Doublecortin like kinase 1 (Dclk1) in Cricetulus griseus

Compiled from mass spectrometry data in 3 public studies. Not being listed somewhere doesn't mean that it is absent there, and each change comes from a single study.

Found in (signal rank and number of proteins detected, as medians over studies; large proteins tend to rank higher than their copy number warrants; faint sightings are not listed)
* CHO-K1GS cells	#2700 of 4700 (1 study)
* CHO-K1 cells	#2600 of 4200 (2 studies, 2000 to 3200)

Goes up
* non-antibody-producing CHO-K1GS cells grown in shake-flask culture; stationary phase (168 h) vs exponential growth phase (96 h): 1.8x (n=4)